== Bos taurus 3'-phosphoadenosine 5'-phosphosulfate synthase 1 (PAPSS1) ==

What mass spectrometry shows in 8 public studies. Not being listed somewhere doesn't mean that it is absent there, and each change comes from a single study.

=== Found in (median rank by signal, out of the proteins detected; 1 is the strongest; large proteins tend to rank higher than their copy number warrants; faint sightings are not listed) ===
- granulosa cells  no. 980 of 4100 (1 study)
- MDBK cells  no. 1300 of 3100 (1 study)
- corpus luteum  no. 940 of 1700 (1 study)
- cumulus cells  no. 1100 of 2100 (1 study)
- MDBK cells (Bos taurus with Caprine alphaherpesvirus 1)  no. 1400 of 3100 (1 study)
- testis  no. 1600 of 4400 (1 study)
- anterior pituitary  no. 1600 of 3800 (1 study)
- myoblasts  no. 2200 of 4800 (1 study)
- kidney  no. 2500 of 5200 (1 study)

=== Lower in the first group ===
- estrous cycle day 8-12 vs day 5-7 [corpus luteum of German Fleckvieh dairy cows]: 2.5x (n=8)
- conventional differentiation medium vs undifferentiated myoblasts in myoblast medium [primary bovine myoblast lines derived from skeletal muscle and expanded in culture]: 1.9x (n=2)